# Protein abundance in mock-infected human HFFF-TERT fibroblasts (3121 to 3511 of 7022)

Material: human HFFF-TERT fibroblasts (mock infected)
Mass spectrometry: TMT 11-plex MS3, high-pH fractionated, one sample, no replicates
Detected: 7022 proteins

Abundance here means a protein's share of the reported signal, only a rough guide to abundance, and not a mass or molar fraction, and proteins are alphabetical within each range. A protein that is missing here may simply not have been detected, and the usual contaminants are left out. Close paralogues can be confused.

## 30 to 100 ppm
ABCB7 Iron-sulfur clusters transporter ABCB7, mitochondrial
ABCC3 ATP-binding cassette sub-family C member 3
ABCF3 ATP-binding cassette sub-family F member 3
ACBD5 Acyl-CoA-binding domain-containing protein 5
ACP1 Low molecular weight phosphotyrosine protein phosphatase
ACSS2 Acetyl-coenzyme A synthetase, cytoplasmic
ADO 2-aminoethanethiol dioxygenase
ADPGK ADP-dependent glucokinase
AHCYL1 S-adenosylhomocysteine hydrolase-like protein 1
AKR1C1 Aldo-keto reductase family 1 member C1
ALDH1A1 Aldehyde dehydrogenase 1A1
ALDH1B1 Aldehyde dehydrogenase X, mitochondrial
ALDH6A1 Methylmalonate-semialdehyde/malonate-semialdehyde dehydrogenase [acylating], mitochondrial
ALKBH5 RNA demethylase ALKBH5
ANKRD13A Ankyrin repeat domain-containing protein 13A
ANP32E Acidic leucine-rich nuclear phosphoprotein 32 family member E
APBB1IP Amyloid beta A4 precursor protein-binding family B member 1-interacting protein
APIP Methylthioribulose-1-phosphate dehydratase
ARF6 ADP-ribosylation factor 6
ARHGAP23 Rho GTPase-activating protein 23
ARHGDIB Rho GDP-dissociation inhibitor 2
ARIH2 E3 ubiquitin-protein ligase ARIH2
ARMCX1 Armadillo repeat-containing X-linked protein 1
ASCC1 Activating signal cointegrator 1 complex subunit 1
ASCC2 Activating signal cointegrator 1 complex subunit 2
ATAD1 Outer mitochondrial transmembrane helix translocase
ATP12A Potassium-transporting ATPase alpha chain 2
ATP5ME ATP synthase F(0) complex subunit e, mitochondrial
ATP6V1F V-type proton ATPase subunit F
ATXN3 Ataxin-3
AVEN Cell death regulator Aven
AXL Tyrosine-protein kinase receptor UFO
BBX HMG box transcription factor BBX
BCAR3 Breast cancer anti-estrogen resistance protein 3
BCAS3 BCAS3 microtubule associated cell migration factor
BCCIP BRCA2 and CDKN1A-interacting protein
BCL9L B-cell CLL/lymphoma 9-like protein
BDH2 Dehydrogenase/reductase SDR family member 6
BLOC1S3 Biogenesis of lysosome-related organelles complex 1 subunit 3
BRD9 Bromodomain-containing protein 9
CABIN1 Calcineurin-binding protein cabin-1
CACTIN Splicing factor Cactin
CAND2 Cullin-associated NEDD8-dissociated protein 2
CANT1 Soluble calcium-activated nucleotidase 1
CASP1 Caspase-1
CC2D1B Coiled-coil and C2 domain-containing protein 1B
CCDC86 Coiled-coil domain-containing protein 86
CCDC91 Coiled-coil domain-containing protein 91
CCNT1 Cyclin-T1
CD47 Leukocyte surface antigen CD47
CDK12 Cyclin-dependent kinase 12
CDK2 Cyclin-dependent kinase 2
CENPV Centromere protein V
CEP170B Centrosomal protein of 170 kDa protein B
CEP41 Centrosomal protein of 41 kDa
CERS2 Ceramide synthase 2
CGGBP1 CGG triplet repeat-binding protein 1
CHD5 Chromodomain-helicase-DNA-binding protein 5
CHP1 Calcineurin B homologous protein 1
CHTOP Chromatin target of PRMT1 protein
CIAO2B Cytosolic iron-sulfur assembly component 2B
CKAP2 Cytoskeleton-associated protein 2
CLCN7 H(+)/Cl(-) exchange transporter 7
CLEC16A Protein CLEC16A
CNOT4 CCR4-NOT transcription complex subunit 4
CNPY3 Protein canopy homolog 3
CNTNAP1 Contactin-associated protein 1
COG2 Conserved oligomeric Golgi complex subunit 2
COIL Coilin
COMMD1 COMM domain-containing protein 1
COX6C Cytochrome c oxidase subunit 6C
COX7C Cytochrome c oxidase subunit 7C, mitochondrial
CPNE2 Copine-2
CRLF3 Cytokine receptor-like factor 3
CTBP1 C-terminal-binding protein 1
CTSZ Cathepsin Z
CTU2 Cytoplasmic tRNA 2-thiolation protein 2
CWF19L1 CWF19-like protein 1
CXCL12 Stromal cell-derived factor 1
DAPK3 Death-associated protein kinase 3
DAZAP1 DAZ-associated protein 1
DBR1 Lariat debranching enzyme
DCAF7 DDB1- and CUL4-associated factor 7
DDT D-dopachrome decarboxylase
DENND1A DENN domain-containing protein 1A
DHFR Dihydrofolate reductase
DHRS4 Dehydrogenase/reductase SDR family member 4
DIMT1 Dimethyladenosine transferase
DIPK1A Divergent protein kinase domain 1A
DLGAP4 Disks large-associated protein 4
DNTTIP1 Deoxynucleotidyltransferase terminal-interacting protein 1
DPF2 Zinc finger protein ubi-d4
DUS3L tRNA-dihydrouridine(47) synthase [NAD(P)(+)]-like
EIF3K Eukaryotic translation initiation factor 3 subunit K
EIF4E2 Eukaryotic translation initiation factor 4E type 2
EMC8 ER membrane protein complex subunit 8
EMG1 Ribosomal RNA small subunit methyltransferase NEP1
EML3 Echinoderm microtubule-associated protein-like 3
ENY2 Transcription and mRNA export factor ENY2
EP300 Histone acetyltransferase p300
EP400 E1A-binding protein p400
EVI5 Ecotropic viral integration site 5 protein homolog
EXOSC2 Exosome complex component RRP4
FADS1 Acyl-CoA (8-3)-desaturase
FAF2 FAS-associated factor 2
FAM107B Protein FAM107B
FAM120C Constitutive coactivator of PPAR-gamma-like protein 2
FAM91A1 Protein FAM91A1
FBXL18 F-box/LRR-repeat protein 18
FBXO30 F-box only protein 30
FER Tyrosine-protein kinase Fer
FMN2 Formin-2
FOXK2 Forkhead box protein K2
FRG1 Protein FRG1
GALK2 N-acetylgalactosamine kinase
GATD3 Glutamine amidotransferase-like class 1 domain-containing protein 3, mitochondrial
GCC1 GRIP and coiled-coil domain-containing protein 1
GDAP2 Ganglioside-induced differentiation-associated protein 2
GEMIN6 Gem-associated protein 6
GGA3 ADP-ribosylation factor-binding protein GGA3
GLB1 Beta-galactosidase
GNA11 Guanine nucleotide-binding protein subunit alpha-11
GNA13 Guanine nucleotide-binding protein subunit alpha-13
GNB1 Guanine nucleotide-binding protein G(I)/G(S)/G(T) subunit beta-1
GOSR2 Golgi SNAP receptor complex member 2
GPATCH2 G patch domain-containing protein 2
GPR176 G-protein coupled receptor 176
GPRIN1 G protein-regulated inducer of neurite outgrowth 1
GPX7 Glutathione peroxidase 7
GRHPR Glyoxylate reductase/hydroxypyruvate reductase
GTF2B Transcription initiation factor IIB
GTF2E1 General transcription factor IIE subunit 1
GUK1 Guanylate kinase
GYG1 Glycogenin-1
HIBADH 3-hydroxyisobutyrate dehydrogenase, mitochondrial
HINT3 Adenosine 5'-monophosphoramidase HINT3
HIP1R Huntingtin-interacting protein 1-related protein
HLA-C HLA class I histocompatibility antigen, C alpha chain
HMGCR 3-hydroxy-3-methylglutaryl-coenzyme A reductase
HOOK2 Protein Hook homolog 2
HPF1 Histone PARylation factor 1
HSBP1 Heat shock factor-binding protein 1
HSPA13 Heat shock 70 kDa protein 13
HTATIP2 Protein HTATIP2
IAH1 Isoamyl acetate-hydrolyzing esterase 1 homolog
IFIT3 Interferon-induced protein with tetratricopeptide repeats 3
IL6ST Interleukin-6 receptor subunit beta
INPP5A Inositol polyphosphate-5-phosphatase A
INPP5F Phosphatidylinositide phosphatase SAC2
INTS1 Integrator complex subunit 1
IPO11 Importin-11
ITGBL1 Integrin beta-like protein 1
ITPRIP Inositol 1,4,5-trisphosphate receptor-interacting protein
IVNS1ABP Influenza virus NS1A-binding protein
KANK1 KN motif and ankyrin repeat domain-containing protein 1
KCMF1 E3 ubiquitin-protein ligase KCMF1
KDM5A Lysine-specific demethylase 5A
KDSR 3-ketodihydrosphingosine reductase
KIF11 Kinesin-like protein KIF11
KIF14 Kinesin-like protein KIF14
KIF2A Kinesin-like protein KIF2A
L3HYPDH Trans-3-hydroxy-L-proline dehydratase
LANCL1 Glutathione S-transferase LANCL1
LANCL2 LanC-like protein 2
LARS2 Leucine--tRNA ligase, mitochondrial
LLGL1 Lethal(2) giant larvae protein homolog 1
LPXN Leupaxin
LRRC8A Volume-regulated anion channel subunit LRRC8A
LTV1 Protein LTV1 homolog
LXN Latexin
MAEA E3 ubiquitin-protein transferase MAEA
MAIP1 m-AAA protease-interacting protein 1, mitochondrial
MBD1 Methyl-CpG-binding domain protein 1
MBOAT7 Membrane-bound acylglycerophosphatidylinositol O-acyltransferase MBOAT7
MCUB Calcium uniporter regulatory subunit MCUb, mitochondrial
MDK Midkine
METTL14 N(6)-adenosine-methyltransferase non-catalytic subunit METTL14
MGARP Protein MGARP
MIX23 Protein MIX23
MLST8 Target of rapamycin complex subunit LST8
MOB4 MOB-like protein phocein
MORF4L2 Mortality factor 4-like protein 2
MPP1 55 kDa erythrocyte membrane protein
MRPL16 Large ribosomal subunit protein uL16m
MRPL37 Large ribosomal subunit protein mL37
MRPL40 Large ribosomal subunit protein mL40
MRPL45 Large ribosomal subunit protein mL45
MRPL9 Large ribosomal subunit protein bL9m
MRPS10 Small ribosomal subunit protein uS10m
MRPS16 Small ribosomal subunit protein bS16m
MRPS23 Small ribosomal subunit protein mS23
MRPS27 Small ribosomal subunit protein mS27
MRPS5 Small ribosomal subunit protein uS5m
MRPS9 Small ribosomal subunit protein uS9m
MSRB3 Methionine-R-sulfoxide reductase B3
MTMR10 Myotubularin-related protein 10
MTPAP Poly(A) RNA polymerase, mitochondrial
MTX2 Metaxin-2
MYCBP c-Myc-binding protein
MYD88 Myeloid differentiation primary response protein MyD88
MYG1 MYG1 exonuclease
MYO9A Unconventional myosin-IXa
N4BP1 NEDD4-binding protein 1
NAGA Alpha-N-acetylgalactosaminidase
NAPRT Nicotinate phosphoribosyltransferase
NCBP2 Nuclear cap-binding protein subunit 2
NDST1 Bifunctional heparan sulfate N-deacetylase/N-sulfotransferase 1
NDUFB6 NADH dehydrogenase [ubiquinone] 1 beta subcomplex subunit 6
NECTIN2 Nectin-2
NEGR1 Neuronal growth regulator 1
NFIA Nuclear factor 1 A-type
NKTR NK-tumor recognition protein
NOP16 Nucleolar protein 16
NPTN Neuroplastin
NT5C 5'(3')-deoxyribonucleotidase, cytosolic type
NT5C2 Cytosolic purine 5'-nucleotidase
NT5C3A Cytosolic 5'-nucleotidase 3A
NUAK1 NUAK family SNF1-like kinase 1
NUBP1 Cytosolic Fe-S cluster assembly factor NUBP1
NUMBL Numb-like protein
NUP35 Nucleoporin NUP35
NUP37 Nucleoporin Nup37
NUP58 Nucleoporin p58/p45
OCIAD1 OCIA domain-containing protein 1
OGFOD1 Prolyl 3-hydroxylase OGFOD1
PALS2 Protein PALS2
PAXX Protein PAXX
PCYT1B Choline-phosphate cytidylyltransferase B
PDHX Pyruvate dehydrogenase protein X component, mitochondrial
PDPK1 3-phosphoinositide-dependent protein kinase 1
PFDN4 Prefoldin subunit 4
PGAM5 Serine/threonine-protein phosphatase PGAM5, mitochondrial
PGP Glycerol-3-phosphate phosphatase
PHF5A PHD finger-like domain-containing protein 5A
PIP4K2A Phosphatidylinositol 5-phosphate 4-kinase type-2 alpha
PIP5K1A Phosphatidylinositol 4-phosphate 5-kinase type-1 alpha
PKN2 Serine/threonine-protein kinase N2
PLD3 5'-3' exonuclease PLD3
PLEKHA6 Pleckstrin homology domain-containing family A member 6
PLK1 Serine/threonine-protein kinase PLK1
PLPP3 Phospholipid phosphatase 3
PLXND1 Plexin-D1
POGLUT1 Protein O-glucosyltransferase 1
POLR1E DNA-directed RNA polymerase I subunit RPA49
POLR2H DNA-directed RNA polymerases I, II, and III subunit RPABC3
POLR3A DNA-directed RNA polymerase III subunit RPC1
PON2 Serum paraoxonase/arylesterase 2
PPM1F Protein phosphatase 1F
PPP1R11 E3 ubiquitin-protein ligase PPP1R11
PPP2R5C Serine/threonine-protein phosphatase 2A 56 kDa regulatory subunit gamma isoform
PPP4R3A Serine/threonine-protein phosphatase 4 regulatory subunit 3A
PPP6C Serine/threonine-protein phosphatase 6 catalytic subunit
PPP6R1 Serine/threonine-protein phosphatase 6 regulatory subunit 1
PREB Guanine nucleotide-exchange factor SEC12
PRKACB cAMP-dependent protein kinase catalytic subunit beta
PRKAR2B cAMP-dependent protein kinase type II-beta regulatory subunit
PRPF18 Pre-mRNA-splicing factor 18
PRPF38B Pre-mRNA-splicing factor 38B
PSME3IP1 PSME3-interacting protein
PSMG1 Proteasome assembly chaperone 1
PSMG2 Proteasome assembly chaperone 2
PSPH Phosphoserine phosphatase
PTPN21 Tyrosine-protein phosphatase non-receptor type 21
PTRH2 Peptidyl-tRNA hydrolase 2, mitochondrial
PXK PX domain-containing protein kinase-like protein
RAB13 Ras-related protein Rab-13
RAB2A Ras-related protein Rab-2A
RAB34 Ras-related protein Rab-34
RAB3A Ras-related protein Rab-3A
RAB4A Ras-related protein Rab-4A
RABGEF1 Rab5 GDP/GTP exchange factor
RASA2 Ras GTPase-activating protein 2
RBIS Ribosomal biogenesis factor
RBM42 RNA-binding protein 42
RCOR3 REST corepressor 3
REEP3 Receptor expression-enhancing protein 3
RELA Transcription factor p65
RETSAT All-trans-retinol 13,14-reductase
RHEB GTP-binding protein Rheb
RHOA Transforming protein RhoA
RILPL1 RILP-like protein 1
RINT1 RAD50-interacting protein 1
RNASEL 2-5A-dependent ribonuclease
RND3 Rho-related GTP-binding protein RhoE
RNF113A E3 ubiquitin-protein ligase RNF113A
RP2 Protein XRP2
RPE Ribulose-phosphate 3-epimerase
RPL37 Large ribosomal subunit protein eL37
RPLP1 Large ribosomal subunit protein P1
RPS29 Small ribosomal subunit protein uS14
RRP36 Ribosomal RNA processing protein 36 homolog
SAAL1 Protein SAAL1
SCAF1 Splicing factor, arginine/serine-rich 19
SCAF8 SR-related and CTD-associated factor 8
SCAMP3 Secretory carrier-associated membrane protein 3
SCD Stearoyl-CoA desaturase
SCRN3 Secernin-3
SCUBE3 Signal peptide, CUB and EGF-like domain-containing protein 3
SDC4 Syndecan-4
SDF2L1 Stromal cell-derived factor 2-like protein 1
SEC62 Translocation protein SEC62
SELENBP1 Methanethiol oxidase
SETDB1 Histone-lysine N-methyltransferase SETDB1
SFN 14-3-3 protein sigma
SFSWAP Splicing factor, suppressor of white-apricot homolog
SGCD Delta-sarcoglycan
SHCBP1 SHC SH2 domain-binding protein 1
SHOC2 Leucine-rich repeat protein SHOC-2
SHROOM2 Protein Shroom2
SIRT2 NAD-dependent protein deacetylase sirtuin-2
SLC12A6 Solute carrier family 12 member 6
SLC16A1 Monocarboxylate transporter 1
SLC25A13 Electrogenic aspartate/glutamate antiporter SLC25A13, mitochondrial
SLC25A6 ADP/ATP translocase 3
SLC38A2 Sodium-coupled neutral amino acid symporter 2
SLC4A2 Anion exchange protein 2
SLC7A1 High affinity cationic amino acid transporter 1
SLC8A1 Sodium/calcium exchanger 1
SLIT3 Slit homolog 3 protein
SMAD3 Mothers against decapentaplegic homolog 3
SMAD4 Mothers against decapentaplegic homolog 4
SMARCAD1 SWI/SNF-related matrix-associated actin-dependent regulator of chromatin subfamily A containing DEAD/H box 1
SMN1 Survival motor neuron protein
SMNDC1 Survival of motor neuron-related-splicing factor 30
SNRPC U1 small nuclear ribonucleoprotein C
SPAG7 Sperm-associated antigen 7
SPATS2 Spermatogenesis-associated serine-rich protein 2
SRA1 Steroid receptor RNA activator 1
SRFBP1 Serum response factor-binding protein 1
SSR4 Translocon-associated protein subunit delta
SSU72 RNA polymerase II subunit A C-terminal domain phosphatase SSU72
STAT5A Signal transducer and activator of transcription 5A
STK3 Serine/threonine-protein kinase 3
STMN2 Stathmin-2
SUGP1 SURP and G-patch domain-containing protein 1
SUMF2 Inactive C-alpha-formylglycine-generating enzyme 2
SUZ12 Polycomb protein SUZ12
SYTL2 Synaptotagmin-like protein 2
SZRD1 SUZ RNA-binding domain-containing
TACO1 Translational activator of cytochrome c oxidase 1
TBC1D10B TBC1 domain family member 10B
TBC1D8B TBC1 domain family member 8B
TBCEL Tubulin-specific chaperone cofactor E-like protein
TBCK TBC domain-containing protein kinase-like protein
TCEA3 Transcription elongation factor A protein 3
TCF25 Ribosome quality control complex subunit TCF25
THOC6 THO complex subunit 6
TM9SF4 Transmembrane 9 superfamily member 4
TMOD1 Tropomodulin-1
TNRC6A Trinucleotide repeat-containing gene 6A protein
TOLLIP Toll-interacting protein
TPP1 Tripeptidyl-peptidase 1
TRAF2 TNF receptor-associated factor 2
TRAFD1 TRAF-type zinc finger domain-containing protein 1
TRAPPC13 Trafficking protein particle complex subunit 13
TRAPPC3 Trafficking protein particle complex subunit 3
TRAPPC6B Trafficking protein particle complex subunit 6B
TRIM47 E3 ubiquitin-protein ligase TRIM47
TRMT5 tRNA (guanine(37)-N(1))-methyltransferase
TRUB1 Pseudouridylate synthase TRUB1
TSC1 Hamartin
TSC22D1 TSC22 domain family protein 1
TSN Translin
TTC13 Tetratricopeptide repeat protein 13
TUBGCP3 Gamma-tubulin complex component 3
TXLNG Gamma-taxilin
UBE2D3 Ubiquitin-conjugating enzyme E2 D3
UBE3C Ubiquitin-protein ligase E3C
UBL7 Ubiquitin-like protein 7
UBQLN4 Ubiquilin-4
UQCRFS1 Cytochrome b-c1 complex subunit Rieske, mitochondrial
USP13 Ubiquitin carboxyl-terminal hydrolase 13
USP19 Ubiquitin carboxyl-terminal hydrolase 19
USP34 Ubiquitin carboxyl-terminal hydrolase 34
UTP3 Something about silencing protein 10
VPS26B Vacuolar protein sorting-associated protein 26B
VPS36 Vacuolar protein-sorting-associated protein 36
VPS37A Vacuolar protein sorting-associated protein 37A
VSIR V-type immunoglobulin domain-containing suppressor of T-cell activation
WDR41 WD repeat-containing protein 41
WDR75 WD repeat-containing protein 75
WTAP Pre-mRNA-splicing regulator WTAP
WWC2 Protein WWC2
XPO4 Exportin-4
YIPF5 Protein YIPF5
YTHDC2 3'-5' RNA helicase YTHDC2
ZEB1 Zinc finger E-box-binding homeobox 1
ZMYM2 Zinc finger MYM-type protein 2
ZNF281 Zinc finger protein 281
ZNF512 Zinc finger protein 512
ZNF644 Zinc finger protein 644